## Homo sapiens BIVM-ERCC5 readthrough (BIVM-ERCC5)

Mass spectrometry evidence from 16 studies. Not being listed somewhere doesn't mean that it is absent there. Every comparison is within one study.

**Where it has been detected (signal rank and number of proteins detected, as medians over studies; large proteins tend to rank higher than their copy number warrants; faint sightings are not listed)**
- K029A cells	#2100 of 6300 (1 study)
- LM2 cells	#2400 of 7100 (1 study)
- mature monocyte-derived dendritic cells	#2300 of 3800 (1 study)
- monocyte-derived mature dendritic cells (Homo sapiens with Human alphaherpesvirus 2)	#2300 of 3800 (1 study)
- mature monocyte-derived dendritic cells (Homo sapiens with human herpesvirus 1)	#2600 of 3800 (1 study)
- urothelial cells (Homo sapiens with BK polyomavirus)	#3800 of 7500 (1 study)
- urothelial cells	#3800 of 7500 (1 study)
- renal proximal tubular epithelial cells (Homo sapiens with BK polyomavirus)	#4000 of 7500 (1 study)
- THP-1 cells	#3200 of 4800 (1 study)
- renal proximal tubular epithelial cells	#4100 of 7500 (1 study)
- T-ALL cells	#4100 of 7500 (1 study)
- induced pluripotent stem cells	#4300 of 7300 (2 studies, 4000 to 4700)
- KCNR cells	#4900 of 8700 (1 study)
- SEM cells	#4800 of 8100 (1 study)
- SH-SY5Y cells	#5100 of 8700 (1 study)
- Mast97 cells	#5200 of 8700 (1 study)
- HMC3 cells	#5300 of 8200 (1 study)
- MCF7 cells	#5600 of 8600 (1 study)
- MAST109 cells	#5900 of 8700 (1 study)

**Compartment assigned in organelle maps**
- nucleus	SGBS preadipocytes

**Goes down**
- cortical organoids (IDMA medium) vs undifferentiated iPSCs [10-week cortical organoids differentiated from human induced pluripotent stem cells vs human induced pluripotent stem cells (UCLiOO017-A-1 line)]: quantified only in iPSC (n=3)
- MARCHF6 knockout vs non-targeting control [human HEK293T cells]: 1.5× (n=3)
- day 7 of neuronal differentiation vs undifferentiated iPSCs [human KOLF2.1J iPSCs differentiated into neurons in culture]: 2.5× (n=5)
- day 10 of neuronal differentiation vs undifferentiated iPSCs [human KOLF2.1J iPSCs differentiated into neurons in culture]: 2.4× (n=5)
- day 14 of neuronal differentiation vs undifferentiated iPSCs [human KOLF2.1J iPSCs differentiated into neurons in culture]: 1.8× (n=5)
- day 28 of neuronal differentiation vs undifferentiated iPSCs [human KOLF2.1J iPSCs differentiated into neurons in culture]: 2.3× (n=5)

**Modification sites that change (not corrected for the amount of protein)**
- S566 phosphorylation (A0A1W2PS85): 8 days vs 0 min of differentiation [human pluripotent stem cells differentiating into cerebral organoids]: 1.4× higher (n=4)
- S788 phosphorylation (A0A1W2PS85): 8 days vs 0 min of differentiation [human pluripotent stem cells differentiating into cerebral organoids]: 2.2× higher (n=4)
- S808 phosphorylation (R4GMW8): cisplatin for 24 h vs untreated, V5 control cells [human OVCAR5 ovarian cancer cells]: 1.9× higher (n=4)
- S808 phosphorylation (R4GMW8): cisplatin for 24 h vs untreated, V5-CT45 cells [human OVCAR5 ovarian cancer cells]: 2× higher (n=4)
- S988 phosphorylation (R4GMW8): cisplatin for 24 h vs untreated, V5-CT45 cells [human OVCAR5 ovarian cancer cells]: 1.6× higher (n=4)
- T764 phosphorylation (R4GMW8): cisplatin for 24 h vs untreated, V5 control cells [human OVCAR5 ovarian cancer cells]: 2.4× higher (n=4)
- T764 phosphorylation (R4GMW8): cisplatin for 24 h vs untreated, V5-CT45 cells [human OVCAR5 ovarian cancer cells]: 3.7× higher (n=4)